Equus caballus BST1 ADP-ribosyl cyclase/cyclic ADP-ribose hydrolase

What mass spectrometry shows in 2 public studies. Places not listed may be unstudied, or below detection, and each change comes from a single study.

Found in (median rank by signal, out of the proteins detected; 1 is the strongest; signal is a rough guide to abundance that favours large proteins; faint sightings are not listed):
  superficial digital flexor tendon | #670 of 4600 (1 study)
  deep digital flexor tendon | #940 of 3900 (1 study)
  articular cartilage | #1000 of 3000 (1 study)
  common digital extensor tendon | #2400 of 3800 (1 study)

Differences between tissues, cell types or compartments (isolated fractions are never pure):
  deep digital flexor tendon vs common digital extensor tendon, in Equus caballus: 3.3-fold higher (n=19)
  superficial digital flexor tendon vs common digital extensor tendon, in Equus caballus: 5.5-fold higher (n=19)